**DBR1 (Debranching RNA lariats 1) in Chlorocebus sabaeus**

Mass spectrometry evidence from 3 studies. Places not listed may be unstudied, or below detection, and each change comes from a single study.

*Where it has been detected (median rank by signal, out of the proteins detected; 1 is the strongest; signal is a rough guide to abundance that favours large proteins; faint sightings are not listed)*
  Vero E6 cells (Chlorocebus sabaeus with Severe acute respiratory syndrome coronavirus 2)	rank 3400 of 5300 (2 studies, 2900 to 3900)
  COS-7 cells	rank 4400 of 7900 (1 study)
  Vero E6 cells	rank 4100 of 6100 (1 study)